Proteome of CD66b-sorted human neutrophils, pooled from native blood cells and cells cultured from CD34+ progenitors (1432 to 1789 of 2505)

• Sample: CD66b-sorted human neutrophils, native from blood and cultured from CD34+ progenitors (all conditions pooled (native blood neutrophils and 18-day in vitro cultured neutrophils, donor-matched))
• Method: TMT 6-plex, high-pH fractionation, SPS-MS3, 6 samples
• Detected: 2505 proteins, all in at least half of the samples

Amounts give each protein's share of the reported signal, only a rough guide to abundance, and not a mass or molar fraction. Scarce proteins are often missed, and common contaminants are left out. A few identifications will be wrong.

| Rank | Gene or accession | Amount (ppm) | Found in |
| --- | --- | --- | --- |
| 1432 | SH3BP5L | 95 | 6/6 |
| 1433 | GOT1 | 94 | 6/6 |
| 1434 | B2RB23 | 94 | 6/6 |
| 1435 | VAMP7 | 94 | 6/6 |
| 1436 | ITPA | 94 | 6/6 |
| 1437 | CLEC4D | 93 | 6/6 |
| 1438 | RTCB | 93 | 6/6 |
| 1439 | MRPS35 | 93 | 6/6 |
| 1440 | ZC3H14 | 93 | 6/6 |
| 1441 | NDUFB4 | 93 | 6/6 |
| 1442 | CKS1B | 93 | 5/6 |
| 1443 | COMMD5 | 93 | 6/6 |
| 1444 | LYPLA2 | 93 | 6/6 |
| 1445 | B4DN31 | 93 | 6/6 |
| 1446 | A8K4N4 | 92 | 6/6 |
| 1447 | FGFR1OP2 | 92 | 6/6 |
| 1448 | MRPL49 | 92 | 5/6 |
| 1449 | SMARCA2 | 92 | 6/6 |
| 1450 | PHB1 | 92 | 6/6 |
| 1451 | NDUFA8 | 92 | 6/6 |
| 1452 | OSCAR | 92 | 6/6 |
| 1453 | BUD31 | 92 | 6/6 |
| 1454 | VPS37B | 92 | 6/6 |
| 1455 | MICALL1 | 92 | 6/6 |
| 1456 | PRIC295 | 92 | 6/6 |
| 1457 | HNRPA1 | 91 | 6/6 |
| 1458 | B2RD30 | 91 | 6/6 |
| 1459 | LIG1 | 91 | 6/6 |
| 1460 | B4E3D4 | 91 | 6/6 |
| 1461 | RCOR3 | 91 | 6/6 |
| 1462 | NOP16 | 91 | 6/6 |
| 1463 | SRRT | 91 | 6/6 |
| 1464 | CUTA | 90 | 6/6 |
| 1465 | CMC1 | 90 | 6/6 |
| 1466 | XRCC5 | 90 | 6/6 |
| 1467 | RILPL2 | 90 | 6/6 |
| 1468 | CHMP3 | 90 | 6/6 |
| 1469 | NDUFC2 | 90 | 5/6 |
| 1470 | CEP57 | 90 | 6/6 |
| 1471 | NQO2 | 89 | 6/6 |
| 1472 | CDCA5 | 89 | 6/6 |
| 1473 | MRPL50 | 89 | 5/6 |
| 1474 | UBE2D3 | 89 | 6/6 |
| 1475 | RPL3 | 89 | 6/6 |
| 1476 | CYB5B | 89 | 6/6 |
| 1477 | DMAP1 | 88 | 6/6 |
| 1478 | BNIP1 | 88 | 6/6 |
| 1479 | DDRGK1 | 88 | 6/6 |
| 1480 | CYBC1 | 88 | 6/6 |
| 1481 | B3KTL6 | 88 | 6/6 |
| 1482 | A8K4B4 | 88 | 6/6 |
| 1483 | B3KT21 | 88 | 6/6 |
| 1484 | MARCKSL1 | 88 | 6/6 |
| 1485 | BCAS2 | 87 | 6/6 |
| 1486 | RDH11 | 87 | 5/6 |
| 1487 | THOC1 | 87 | 6/6 |
| 1488 | MICALL2 | 87 | 5/6 |
| 1489 | ATRN | 87 | 6/6 |
| 1490 | MSRA | 87 | 6/6 |
| 1491 | PTBP1 | 87 | 6/6 |
| 1492 | Q53FE8 | 87 | 6/6 |
| 1493 | RPS8 | 87 | 6/6 |
| 1494 | CLPP | 87 | 5/6 |
| 1495 | TUBGCP2 | 87 | 6/6 |
| 1496 | ISCU | 87 | 6/6 |
| 1497 | ZC3H4 | 86 | 6/6 |
| 1498 | RBMS1 | 86 | 6/6 |
| 1499 | SLC38A10 | 86 | 6/6 |
| 1500 | PTPN1 | 86 | 6/6 |
| 1501 | YKT6 | 86 | 6/6 |
| 1502 | C15orf24 | 86 | 6/6 |
| 1503 | NAGA | 86 | 6/6 |
| 1504 | DOK3 | 86 | 6/6 |
| 1505 | HYPK | 86 | 6/6 |
| 1506 | A0A140VJS3 | 85 | 6/6 |
| 1507 | PPP1R9B | 85 | 6/6 |
| 1508 | UNC13D | 85 | 6/6 |
| 1509 | SAP18 | 85 | 6/6 |
| 1510 | BRMS1 | 85 | 6/6 |
| 1511 | COPB1 | 85 | 6/6 |
| 1512 | PPM1A | 85 | 6/6 |
| 1513 | VTI1A | 84 | 6/6 |
| 1514 | RBM17 | 84 | 6/6 |
| 1515 | HSD17B10 | 84 | 6/6 |
| 1516 | STUB1 | 84 | 6/6 |
| 1517 | GLTP | 84 | 6/6 |
| 1518 | LNPK | 84 | 6/6 |
| 1519 | B2RBP7 | 83 | 6/6 |
| 1520 | HDGFRP3 | 83 | 6/6 |
| 1521 | FLI1 | 83 | 6/6 |
| 1522 | B4DJ30 | 83 | 6/6 |
| 1523 | AGFG1 | 83 | 6/6 |
| 1524 | PYGL | 83 | 6/6 |
| 1525 | B4DT57 | 83 | 6/6 |
| 1526 | B4DVD6 | 83 | 6/6 |
| 1527 | ACYP1 | 83 | 6/6 |
| 1528 | ACOX1 | 83 | 6/6 |
| 1529 | ACYP2 | 82 | 6/6 |
| 1530 | POR | 82 | 6/6 |
| 1531 | L7N2F9 | 82 | 6/6 |
| 1532 | REPS2 | 81 | 6/6 |
| 1533 | WWC2 | 81 | 6/6 |
| 1534 | LOC51035 | 81 | 6/6 |
| 1535 | TNIP2 | 81 | 6/6 |
| 1536 | Q7Z4X2 | 81 | 6/6 |
| 1537 | ARHGEF1 | 81 | 6/6 |
| 1538 | A8K1M4 | 81 | 6/6 |
| 1539 | SLC2A3 | 81 | 6/6 |
| 1540 | DKFZP779L1558 | 81 | 6/6 |
| 1541 | AVGR8 | 81 | 4/6 |
| 1542 | LRMDA | 81 | 6/6 |
| 1543 | TMEM179B | 80 | 6/6 |
| 1544 | RPS15A | 80 | 6/6 |
| 1545 | NRAS | 80 | 6/6 |
| 1546 | PBRM1 | 80 | 6/6 |
| 1547 | A8K9B9 | 80 | 6/6 |
| 1548 | GGA3 | 80 | 5/6 |
| 1549 | TCIRG1 | 80 | 6/6 |
| 1550 | CD74-Ntrk1 | 80 | 6/6 |
| 1551 | CCDC124 | 80 | 6/6 |
| 1552 | ARFGEF1 | 79 | 6/6 |
| 1553 | GLUD1 | 79 | 6/6 |
| 1554 | UFM1 | 79 | 6/6 |
| 1555 | GOSR2 | 79 | 6/6 |
| 1556 | CRKL | 79 | 6/6 |
| 1557 | DPP3 | 79 | 6/6 |
| 1558 | RAD23A | 79 | 6/6 |
| 1559 | SLPI | 79 | 6/6 |
| 1560 | ITPR1 | 79 | 6/6 |
| 1561 | FDFT1 | 78 | 6/6 |
| 1562 | CARS | 78 | 6/6 |
| 1563 | V9GZN0 | 78 | 6/6 |
| 1564 | CREB1 | 78 | 6/6 |
| 1565 | DIDO1 | 78 | 6/6 |
| 1566 | NEK6 | 78 | 5/6 |
| 1567 | VPS4A | 78 | 5/6 |
| 1568 | SHC1 | 78 | 6/6 |
| 1569 | LYRM4 | 78 | 6/6 |
| 1570 | BCAP29 | 78 | 6/6 |
| 1571 | SCAF4 | 77 | 6/6 |
| 1572 | B2R4U3 | 77 | 5/6 |
| 1573 | NELFA | 77 | 6/6 |
| 1574 | G3BP1 | 77 | 6/6 |
| 1575 | CD2AP | 77 | 6/6 |
| 1576 | MBD2 | 77 | 6/6 |
| 1577 | CLN5 | 77 | 6/6 |
| 1578 | HEL-S-310 | 77 | 6/6 |
| 1579 | ACO2 | 76 | 6/6 |
| 1580 | NDUFB1 | 76 | 6/6 |
| 1581 | RAVER1 | 76 | 6/6 |
| 1582 | DIAPH2 | 76 | 6/6 |
| 1583 | ATAD3A | 76 | 6/6 |
| 1584 | CYTH1 | 76 | 6/6 |
| 1585 | TIPIN | 76 | 6/6 |
| 1586 | SIGLEC7 | 75 | 6/6 |
| 1587 | NMT1 | 75 | 6/6 |
| 1588 | GGA2 | 75 | 6/6 |
| 1589 | IDH3A | 75 | 6/6 |
| 1590 | HNRNPM | 75 | 6/6 |
| 1591 | Q9P012 | 75 | 6/6 |
| 1592 | NDUFA12 | 75 | 6/6 |
| 1593 | C6orf130 | 75 | 6/6 |
| 1594 | CPQ | 75 | 6/6 |
| 1595 | CHERP | 75 | 6/6 |
| 1596 | TAF10 | 75 | 6/6 |
| 1597 | APOA1 | 75 | 6/6 |
| 1598 | OTUD6B | 75 | 6/6 |
| 1599 | ANTXR2 | 74 | 6/6 |
| 1600 | PDLIM7 | 74 | 6/6 |
| 1601 | PSMA6 | 74 | 6/6 |
| 1602 | COPB2 | 74 | 6/6 |
| 1603 | B2RDE8 | 74 | 6/6 |
| 1604 | SIN3A | 74 | 6/6 |
| 1605 | CCDC88B | 73 | 6/6 |
| 1606 | MYL6B | 73 | 6/6 |
| 1607 | SNCA | 73 | 6/6 |
| 1608 | HEL-S-303 | 73 | 6/6 |
| 1609 | BET1L | 73 | 6/6 |
| 1610 | C11orf48 | 73 | 6/6 |
| 1611 | SAMHD1 | 73 | 6/6 |
| 1612 | UBE2F | 72 | 6/6 |
| 1613 | B7Z8W8 | 72 | 6/6 |
| 1614 | RFC2 | 72 | 6/6 |
| 1615 | TTC9C | 72 | 5/6 |
| 1616 | TLN2 | 72 | 6/6 |
| 1617 | GARS1 | 72 | 6/6 |
| 1618 | ARHGAP4 | 72 | 6/6 |
| 1619 | TBC1D10B | 72 | 6/6 |
| 1620 | B4DJ38 | 72 | 6/6 |
| 1621 | COG7 | 72 | 5/6 |
| 1622 | PEA15 | 72 | 6/6 |
| 1623 | SIKE1 | 71 | 6/6 |
| 1624 | MRPS16 | 71 | 6/6 |
| 1625 | LYSMD2 | 71 | 6/6 |
| 1626 | A0A140VJL6 | 71 | 6/6 |
| 1627 | B4DPZ4 | 71 | 6/6 |
| 1628 | PTMS | 71 | 6/6 |
| 1629 | STOML2 | 71 | 6/6 |
| 1630 | PAICS | 71 | 6/6 |
| 1631 | TMED7 | 70 | 6/6 |
| 1632 | SH3GLB1 | 70 | 6/6 |
| 1633 | ABHD12 | 70 | 6/6 |
| 1634 | RPL5 | 70 | 6/6 |
| 1635 | A0A384N6C7 | 70 | 6/6 |
| 1636 | VMA22 | 70 | 6/6 |
| 1637 | CCNB1 | 70 | 6/6 |
| 1638 | FAM120A | 70 | 6/6 |
| 1639 | MID1IP1 | 70 | 6/6 |
| 1640 | BICRA | 70 | 6/6 |
| 1641 | STING | 69 | 5/6 |
| 1642 | B2RAQ9 | 69 | 6/6 |
| 1643 | Q6ZRD3 | 69 | 6/6 |
| 1644 | MICU1 | 69 | 6/6 |
| 1645 | LSM1 | 69 | 6/6 |
| 1646 | FAU | 69 | 6/6 |
| 1647 | NDUFB9 | 68 | 6/6 |
| 1648 | SBDS | 68 | 6/6 |
| 1649 | ZFR | 68 | 6/6 |
| 1650 | NDUFB10 | 68 | 5/6 |
| 1651 | TST | 68 | 6/6 |
| 1652 | PTK2B | 68 | 6/6 |
| 1653 | CDKN2AIPNL | 68 | 6/6 |
| 1654 | ARPC1B | 68 | 6/6 |
| 1655 | SDCBP | 68 | 6/6 |
| 1656 | A0A140VJZ4 | 68 | 6/6 |
| 1657 | OSBP | 68 | 6/6 |
| 1658 | KXD1 | 68 | 6/6 |
| 1659 | TOR1B | 68 | 4/6 |
| 1660 | IFT27 | 68 | 6/6 |
| 1661 | LOC90693 | 68 | 6/6 |
| 1662 | CD46 | 68 | 6/6 |
| 1663 | ADAM10 | 68 | 6/6 |
| 1664 | CTNNBL1 | 67 | 6/6 |
| 1665 | CKAP2 | 67 | 6/6 |
| 1666 | REXO2 | 67 | 4/6 |
| 1667 | SF3B6 | 67 | 6/6 |
| 1668 | MRPL13 | 67 | 6/6 |
| 1669 | SYT-SSX1 | 67 | 6/6 |
| 1670 | STBD1 | 67 | 6/6 |
| 1671 | BLOC1S2 | 67 | 6/6 |
| 1672 | C14orf119 | 67 | 5/6 |
| 1673 | SIRPB1 | 66 | 6/6 |
| 1674 | PRPF19 | 66 | 6/6 |
| 1675 | B2R5I8 | 66 | 6/6 |
| 1676 | SAP30BP | 66 | 6/6 |
| 1677 | A8KAH3 | 66 | 6/6 |
| 1678 | B2R6A9 | 66 | 6/6 |
| 1679 | A8K9U0 | 66 | 6/6 |
| 1680 | RPL23A | 66 | 6/6 |
| 1681 | C9orf78 | 65 | 6/6 |
| 1682 | BRI3BP | 65 | 6/6 |
| 1683 | TAX1BP1 | 65 | 6/6 |
| 1684 | MILR1 | 65 | 6/6 |
| 1685 | CEP170 | 65 | 6/6 |
| 1686 | B3KMQ6 | 65 | 6/6 |
| 1687 | NAGPA | 65 | 6/6 |
| 1688 | NUDCD2 | 65 | 6/6 |
| 1689 | MEGF9 | 65 | 6/6 |
| 1690 | LYRM7 | 65 | 6/6 |
| 1691 | LRPPRC | 65 | 6/6 |
| 1692 | PPP3CA | 64 | 6/6 |
| 1693 | DNAH14 | 64 | 6/6 |
| 1694 | C8orf33 | 64 | 6/6 |
| 1695 | LONP1 | 64 | 6/6 |
| 1696 | RAB10 | 64 | 6/6 |
| 1697 | GAS7 | 64 | 6/6 |
| 1698 | IMPDH | 64 | 6/6 |
| 1699 | CENPS | 64 | 6/6 |
| 1700 | LIMS1 | 64 | 6/6 |
| 1701 | EIF3G | 64 | 6/6 |
| 1702 | DYNC1LI2 | 64 | 5/6 |
| 1703 | WAC | 63 | 6/6 |
| 1704 | OGFRL1 | 63 | 6/6 |
| 1705 | TMX1 | 63 | 6/6 |
| 1706 | CTBP2 | 63 | 6/6 |
| 1707 | PIP4K2A | 63 | 6/6 |
| 1708 | SMC4 | 63 | 6/6 |
| 1709 | YTHDF3 | 63 | 6/6 |
| 1710 | CGAS | 63 | 6/6 |
| 1711 | CD33 | 62 | 6/6 |
| 1712 | PLEKHF2 | 62 | 6/6 |
| 1713 | B2R7W4 | 62 | 6/6 |
| 1714 | KMT2D | 62 | 6/6 |
| 1715 | EXOSC10 | 62 | 6/6 |
| 1716 | MRPS33 | 62 | 6/6 |
| 1717 | B3KPN7 | 62 | 6/6 |
| 1718 | FES | 62 | 6/6 |
| 1719 | SKA1 | 61 | 6/6 |
| 1720 | APAF1 | 61 | 6/6 |
| 1721 | HSD17B11 | 61 | 6/6 |
| 1722 | LRRC47 | 61 | 6/6 |
| 1723 | A0A1U9X9A1 | 61 | 6/6 |
| 1724 | TFG/ALK | 61 | 6/6 |
| 1725 | GMFB | 61 | 6/6 |
| 1726 | MAD2L1 | 61 | 6/6 |
| 1727 | B2RBU0 | 61 | 6/6 |
| 1728 | H1-3 | 61 | 6/6 |
| 1729 | A8K9L8 | 60 | 6/6 |
| 1730 | ADK | 60 | 6/6 |
| 1731 | ALCAM | 60 | 6/6 |
| 1732 | RAB1A | 60 | 6/6 |
| 1733 | CDK12 | 60 | 6/6 |
| 1734 | PCNA | 60 | 6/6 |
| 1735 | TOM1L2 | 60 | 6/6 |
| 1736 | NSMCE3 | 60 | 6/6 |
| 1737 | TOR1AIP2 | 60 | 6/6 |
| 1738 | CD200R1 | 60 | 6/6 |
| 1739 | B2R6J2 | 60 | 6/6 |
| 1740 | MSRB2 | 60 | 6/6 |
| 1741 | HSPBP1 | 60 | 6/6 |
| 1742 | MTHFD2 | 59 | 5/6 |
| 1743 | SAMD1 | 59 | 6/6 |
| 1744 | XPO1 | 59 | 6/6 |
| 1745 | FAM62A | 59 | 6/6 |
| 1746 | REPS1 | 59 | 5/6 |
| 1747 | POU2F1 | 59 | 6/6 |
| 1748 | UACA | 59 | 6/6 |
| 1749 | ATP5F1D | 59 | 6/6 |
| 1750 | TARBP2 | 59 | 6/6 |
| 1751 | PHACTR4 | 59 | 6/6 |
| 1752 | MRPL47 | 59 | 5/6 |
| 1753 | TANK | 58 | 6/6 |
| 1754 | LEMD2 | 58 | 6/6 |
| 1755 | A8K521 | 58 | 6/6 |
| 1756 | SNX1 | 58 | 6/6 |
| 1757 | A0A0G2R4E5 | 58 | 6/6 |
| 1758 | DHRS7 | 58 | 6/6 |
| 1759 | B4DN80 | 58 | 6/6 |
| 1760 | B4DF33 | 58 | 6/6 |
| 1761 | SCO1 | 58 | 6/6 |
| 1762 | TIMM13 | 58 | 6/6 |
| 1763 | APLP2 | 58 | 6/6 |
| 1764 | ARL8A | 58 | 6/6 |
| 1765 | HSD17B4 | 58 | 6/6 |
| 1766 | A8K4T6 | 58 | 5/6 |
| 1767 | MRPL28 | 58 | 6/6 |
| 1768 | SAAL1 | 58 | 6/6 |
| 1769 | HCCS | 57 | 6/6 |
| 1770 | TMED9 | 57 | 6/6 |
| 1771 | ACTR2 | 57 | 6/6 |
| 1772 | RGS10 | 57 | 6/6 |
| 1773 | ZNRF2 | 57 | 6/6 |
| 1774 | PDXDC1 | 57 | 6/6 |
| 1775 | PRPF31 | 57 | 6/6 |
| 1776 | ACT | 57 | 6/6 |
| 1777 | SSU72 | 57 | 6/6 |
| 1778 | B7Z6M0 | 57 | 6/6 |
| 1779 | EP300 | 57 | 6/6 |
| 1780 | DYSF | 57 | 6/6 |
| 1781 | COX19 | 57 | 6/6 |
| 1782 | B4E259 | 56 | 6/6 |
| 1783 | NDUFV3 | 56 | 6/6 |
| 1784 | PSMD6 | 56 | 6/6 |
| 1785 | TRIM33 | 56 | 6/6 |
| 1786 | B4DTY6 | 56 | 6/6 |
| 1787 | ATP6V1A | 56 | 6/6 |
| 1788 | BCCIP | 56 | 6/6 |
| 1789 | TIMM8B | 56 | 6/6 |